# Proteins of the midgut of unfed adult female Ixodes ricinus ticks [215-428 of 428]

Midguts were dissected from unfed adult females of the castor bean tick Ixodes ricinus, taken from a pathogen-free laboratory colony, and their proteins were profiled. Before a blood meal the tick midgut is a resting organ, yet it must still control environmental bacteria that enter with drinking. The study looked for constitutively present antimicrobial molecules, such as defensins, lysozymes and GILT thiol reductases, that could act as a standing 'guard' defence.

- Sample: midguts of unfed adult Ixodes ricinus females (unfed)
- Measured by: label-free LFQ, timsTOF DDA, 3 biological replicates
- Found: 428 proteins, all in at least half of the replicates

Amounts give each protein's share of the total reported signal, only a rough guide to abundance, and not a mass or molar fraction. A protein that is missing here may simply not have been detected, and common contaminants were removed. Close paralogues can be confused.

Id	Description	Amount (%)
V5HFM3	Putative mucin-2-like protein	0.078
A0A0K8RLN9	Putative secreted protein	0.078
A0A131Y3K6	Putative formyltetrahydrofolate dehydrogenase	0.078
V5HBF4	CobW/HypB/UreG nucleotide-binding domain-containing protein	0.078
A0A0K8RNP8	Putative splicing factor sc35	0.078
A0A6B0UYV3	Putative heat shock-related protein	0.077
V5H1F1	Uncharacterized protein	0.077
A0A0K8RDS7	Late endosomal/lysosomal adaptor and MAPK and MTOR activator 5	0.076
A0A131Y0J3	aldehyde dehydrogenase (NAD(+))	0.076
A0A0K8RDY9	Putative cathepsin b	0.075
A0A0K8RCH0	Putative cytochrome c	0.075
A0A0K8REZ9	carbonyl reductase (NADPH)	0.073
A0A0K8RE86	Putative heat shock protein	0.072
A0A147BXB7	Putative cell adhesion molecule	0.072
A0A131Y077	S-(hydroxymethyl)glutathione dehydrogenase	0.072
A0A0K8RHY4	Putative alternative splicing factor srp20/9g8 rrm superfamily	0.072
A0A131XWM5	Putative 3-ketoacyl-coa thiolase mitochondrial	0.071
V5IFS7	Cytochrome b-c1 complex subunit Rieske, mitochondrial	0.071
A0A0K8R5J2	Putative dna-bridging protein baf	0.07
V5HXT3	Putative cuticle protein 64	0.07
A0A131Y0B8	Putative nucleoside diphosphate-sugar hydrolase of the mutt nudix family	0.07
A0A131XVF9	Putative phosphoribosylamidoimidazole-succinocarboxamide synthase	0.07
V5HY26	PDZ domain-containing protein	0.07
A0A0K8RH73	60S ribosomal protein L12	0.068
A0A6B0V6E0	Putative na+/h+ exchange regulatory cofactor nhe-rf3-like protein	0.068
V5GLP5	Integrin beta	0.066
V5I183	Putative cytoplasmic aconitase/iron-regulatory protein	0.065
A0A131Y681	Putative casein kinase substrate phosphoprotein pp28	0.065
A0A147BW46	Putative salivary kunitz domain protein	0.065
A0A6B0V7P1	Putative coiled-coil tumor protein d52	0.065
A0A6B0U9Q1	Mitochondrial import inner membrane translocase subunit	0.064
A0A147BL00	Putative catalytically inactive chitinase-like lectin	0.064
A0A131Y1T9	fructose-bisphosphatase	0.063
A0A0K8RGZ3	Putative 3-ketoacyl-coa thiolase	0.063
cp3	Hemelipoglyco-carrier protein CP3	0.062
A0A131XTP4	Putative nucleolar and coiled-body phosphoprotein 1	0.062
A0A0K8R3X9	Putative metalloexopeptidase	0.061
A0A6B0VGE8	Putative actin-binding cytoskeleton protein filamin	0.061
A0A131Y676	Putative salivary selenoprotein	0.06
V5IC75	Putative reticulocalbin calumenin dna supercoiling factor	0.06
A0A131XZW1	Malate dehydrogenase	0.059
A0A131Y1F4	Putative pdz domain-containing protein	0.058
V5HKG8	Putative cysteine s-methyltransferase	0.058
A0A0K8RG94	Putative nadh:ubiquinone oxidoreductase ndufs8/23 kDa subunit	0.058
A0A131Y9F5	4a-hydroxytetrahydrobiopterin dehydratase	0.058
V5HDB3	Putative furin-like protease 2	0.057
A0A0K8RJP4	Mitochondrial import inner membrane translocase subunit	0.056
V5HPG4	alanine transaminase	0.056
A0A0K8RLA6	Putative actin depolymerizing factor	0.055
A0A0K8R904	Putative small heat shock protein ii	0.054
V5H7D9	Putative muscle-specific protein	0.054
A0A131Y0W7	Glycine cleavage system H protein	0.054
A0A6B0VEP9	Putative saposin	0.054
A0A131Y0A6	NADH-ubiquinone oxidoreductase 75 kDa subunit, mitochondrial	0.054
A0A131Y3F2	Putative biotinidase and vanin	0.053
V5IK57	Vinculin	0.052
A1EA99	Mite group 2 allergen-like Ixo r 2	0.052
V5H6M7	Putative secreted protein	0.052
A0A131XW16	Putative golgin subfamily protein	0.051
V5HRF9	Putative camp-regulated phosphoprotein 19	0.051
A0A131Y4I2	Putative myosin class ii heavy chain	0.051
A0A147BW54	Putative transformation upregulated nuclear protein	0.051
A0A0K8RNI3	Putative mitochondrial volatge dependent anion-selective channel	0.051
A0A090X8F5	SMB domain-containing protein	0.05
A0A0K8RJ50	Glucosidase 2 subunit beta	0.05
V5HNG2	Putative nebulin repeat protein	0.05
A0A0K8R709	Proteasome subunit beta	0.049
V5I484	Putative intracellular cholesterol transport	0.048
A0A090XB89	Putative conserved zn-finger protein	0.048
A0A131Y9D2	Putative ubiquinol cytochrome c reductase subunit qcr2	0.047
A0A131Y1U1	Putative aldehyde dehydrogenase	0.047
V5HKA9	Putative secreted protein	0.047
A0A6B0VEI7	Aconitate hydratase, mitochondrial	0.046
V5IJF2	Secreted protein	0.046
V5HRI1	Putative rhoa gtpase effector dia/diaphanous	0.046
A0A0K8RAJ7	Transgelin	0.046
V5HRQ3	T-complex protein 1 subunit eta	0.046
A0A131Y5U1	Putative hemolectin	0.046
A0A147BGB5	Putative hsp90 co-chaperone p23	0.046
A0A0K8RLH7	Ribonucloprotein	0.045
A0A0K8R7T4	Putative alternative splicing factor srp55/b52/srp75 rrm superfamily	0.045
W8JJG5	Putative serine proteinase inhibitor	0.045
A0A0K8R660	Mitochondrial import inner membrane translocase subunit	0.044
A0A131XQ15	Putative translation elongation factor 2	0.043
A0A131Y010	Adenosine kinase	0.043
V5H1Y6	protein disulfide-isomerase	0.043
V5IJN1	Putative hydrolytic enzyme of the alpha/beta hydrolase fold	0.043
A0A131XUG2	Putative heat shock protein	0.042
V5I512	Translation machinery-associated protein 7 homolog	0.042
V5IIN4	Putative z band alternatively spliced pdz-motif protein 66	0.042
A0A0K8RP94	Putative u6 small nuclear rna associated	0.042
V5GH41	Putative conserved secreted protein	0.041
A0A6B0ULW0	Putative secreted protein	0.041
A0A090XAP8	Putative leucine-rich acidic nuclear protein	0.041
A0A0K8R7Q8	Glucose derepression and pre-vacuolar endosome protein	0.04
A0A0K8RQ35	40S ribosomal protein S8	0.04
A0A0K8RNJ8	Cytochrome b-c1 complex subunit 7	0.039
V5ICL5	BPTI/Kunitz inhibitor domain-containing protein	0.039
A0A131Y665	Putative molecular chaperone prefoldin subunit 2	0.039
V5HDX7	phosphoribosylformylglycinamidine synthase	0.039
A0A131Y1X7	Trifunctional purine biosynthetic protein adenosine-3	0.038
A0A131XZ58	superoxide dismutase	0.038
V5IES6	Putative peritrophic membrane chitin binding protein	0.038
A0A131YA81	Protein FAM136A	0.038
A0A131Y723	Putative secreted salivary gland peptide	0.037
A0A0K8RM72	Putative ferredoxin	0.037
A0A6B0UXI2	Putative glycine-rich cell wall structural protein 1.0	0.037
A0A090XEY9	Transposable element P transposase/THAP9 conserved domain-containing protein	0.037
A0A131Y3E8	T-complex protein 1 subunit beta	0.036
A0A131Y342	Adenosylhomocysteinase	0.036
V5H3K2	alkaline phosphatase	0.036
A0A131Y139	Carboxylic ester hydrolase	0.036
A0A147BVF8	Putative d-3-phosphoglycerate dehydrogen	0.036
A0A0K8RB80	Putative heat shock-related protein	0.035
A0A0K8R9U9	Peptidyl-prolyl cis-trans isomerase	0.035
A0A0K8RE68	Putative acyl-coa-binding protein	0.035
A0A131XZA4	Putative talin	0.035
V5GM17	Putative secreted protein	0.035
V5HBI1	Putative secreted protein	0.035
A0A0K8R6V0	Putative nucleic acid-binding protein	0.035
V5H8C4	EGF-like domain-containing protein	0.034
A0A0K8R4S2	Protein disulfide-isomerase	0.034
V5H449	Putative secreted protein	0.034
A0A0K8R9L7	Putative sorting nexin	0.034
A0A131XZT3	Putative synaptic vesicle membrane protein vat-1 log-like isoform x1	0.034
A0A0K8R3E7	Putative myosin essential light chain ef-hand protein superfamily	0.034
V5HNY3	Putative neuroproteinsis	0.033
A0A0K8REU8	Putative cytochrome c oxidase subunit vic	0.033
V5GYX4	Putative quinone oxidoreductase	0.033
rpl4	Putative ribosomal protein	0.033
A0A090XC63	Moesin/ezrin/radixin homolog 1	0.033
A0A147BD52	Putative inducible metalloproteinase	0.033
A0A131XP82	Formimidoyltransferase-cyclodeaminase	0.033
A0A131YBA7	Putative heat shock protein	0.033
A0A0K8R783	Electron transfer flavoprotein subunit beta	0.032
A0A131Y7K5	Putative secreted protein	0.032
V5ICX9	Putative collagen alpha chain type iv	0.032
A0A0K8R8N9	Heat shock protein 83	0.032
A0A131XUN1	Putative hydroxysteroid dehydrogenase-like protein 2	0.031
V5IJ35	Putative transcription factor gata-5	0.031
A0A147BE02	Putative conserved secreted protein	0.031
V5H8X5	Cytosol aminopeptidase	0.031
A0A131Y5A7	Putative catalytically inactive chitinase-like lectin	0.031
A0A6B0VB81	Putative 3-oxoacyl coa thiolase	0.031
A0A0K8R7S4	Putative troponin i	0.031
A0A090XC75	vesicle-fusing ATPase	0.03
A0A090XAZ0	Putative secreted protein	0.03
A0A131Y580	Dihydrolipoyllysine-residue succinyltransferase component of 2-oxoglutarate dehydrogenase complex, mitochondrial	0.03
A0A131XY76	Putative g-protein beta subunit	0.029
V5HCP6	Methylosome subunit pICln	0.029
A0A131Y645	NSFL1 cofactor p47	0.029
A0A0K8RC10	Putative myotrophin and similar	0.029
V5H983	Phospholipase B-like	0.028
V5HBD3	Putative gamma-interferon inducible lysosomal thiol reductase	0.028
A0A090XCK1	Putative drebrin	0.028
A0A0K8RB95	Acetyl-CoA hydrolase	0.028
V5HHU8	Uncharacterized protein	0.028
A0A131Y078	T-complex protein 1 subunit gamma	0.027
A0A131XWC5	Putative eukaryotic translation initiation factor 4 gamma	0.027
V5I554	GMP synthase (glutamine-hydrolyzing)	0.027
A0A131Y234	Putative transketolase	0.027
A0A131XXJ8	Putative sorbin and sh3 domain-containing protein	0.027
V5HG79	Putative short stop	0.027
V5H3N8	Putative secreted protein	0.027
A0A131XXI3	Putative splicing factor hnrnp-f	0.027
V5GYP6	WH2 domain-containing protein	0.026
V5H340	Putative vitellogenin-1	0.026
A0A0K8RFH3	Triosephosphate isomerase	0.026
A0A147BXM5	Putative cuticular protein	0.026
V5HRI6	Synaptosomal-associated protein	0.025
A0A0K8RQ85	Ubiquinone oxidoreductase ndufa5/b13 subunit	0.025
A0A6B0VC67	Putative heteroproteinous nuclear ribonucleoprotein r rrm superfamily	0.024
A0A131Y064	Adenylate kinase	0.024
A0A090XAV8	Secreted protein	0.024
A0A090XAJ8	Putative heat shock protein	0.022
A0A131XYN7	Protein required for fusion of vesicles in vesicular transport gamma-snap	0.022
A0A131XQ53	Putative conserved plasma membrane protein	0.022
A0A0K8R8D1	Eukaryotic translation initiation factor 3 subunit J	0.021
A0A0K8R380	Putative head-elevated expression protein	0.021
A0A131Y517	Putative ribosome-binding protein 1	0.021
V5IFH4	Putative heat shock protein 105 kDa	0.021
A0A131Y6Y7	Putative serine proteinase inhibitor	0.02
A0A147BMG4	Putative antigen b membrane protein	0.02
V5HVD8	Putative binding protein	0.02
V5HZA2	Putative splicing factor proline-and glutamine-rich	0.019
A0A0K8RFJ9	40S ribosomal protein S6	0.019
A0A0K8R390	alpha-glucosidase	0.019
A0A131XX59	isocitrate dehydrogenase (NADP(+))	0.019
A0A131YAW5	Coiled-coil domain-containing protein 43	0.018
A0A131XYD4	Putative sulfotransferase	0.018
A0A147BHE7	Putative cuticular protein	0.018
A0A131XXD0	Putative sulfotransferase	0.017
A0A131YC41	Putative glycosyl transferase family 8	0.017
A0A0K8RC75	Putative member of the rhodanese logy domain superfamily	0.017
A0A147BSY4	Putative secreted protein	0.017
A0A0K8R3P5	phosphoenolpyruvate carboxykinase (GTP)	0.017
A0A0K8REQ9	Putative calmodulin	0.017
V5GLH9	ADF-H domain-containing protein	0.017
A0A131Y3Q8	Putative dna polymerase epsilon p17 subunit	0.016
V5HJL4	Putative sh3-binding protein	0.016
A0A0K8RMT2	Putative dna-bridging protein baf	0.016
A0A0K8RA40	60S ribosomal protein L28	0.016
A0A0K8RKI9	Aspartate aminotransferase	0.015
V5GZ29	Staphylococcal nuclease domain-containing protein	0.015
A0A0K8RGG2	Heat shock protein 83	0.014
A0A0K8RMI4	enoyl-CoA hydratase	0.014
A0A131XYW1	Putative enoyl-coa hydratase/isomerase	0.013
V5H1R2	Aminomethyltransferase	0.013
A0A131XXW9	Putative conserved proteinconserved protein	0.012
A0A090XDT2	formate--tetrahydrofolate ligase	0.011
A0A131Y4H0	Glucosamine-6-phosphate isomerase	0.011
A0A131XX37	Putative peritrophic membrane chitin binding protein	0.011
A0A0K8REP8	Putative tp53-regulated inhibitor of apoptosis	0.0087
A0A6B0V8R7	GYF domain-containing protein	0.0083